== RPL22L1 (Ribosomal protein eL22-like) in Bos taurus ==

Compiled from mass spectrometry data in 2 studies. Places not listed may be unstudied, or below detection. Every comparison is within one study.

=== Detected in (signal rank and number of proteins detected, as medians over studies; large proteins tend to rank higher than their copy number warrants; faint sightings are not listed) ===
* myoblasts; #460 of 4800 (1 study)
* granulosa cells; #1100 of 4100 (1 study)

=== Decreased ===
* conventional differentiation medium vs undifferentiated myoblasts in myoblast medium, in primary bovine myoblast lines derived from skeletal muscle and expanded in culture: 2.2-fold (n=2)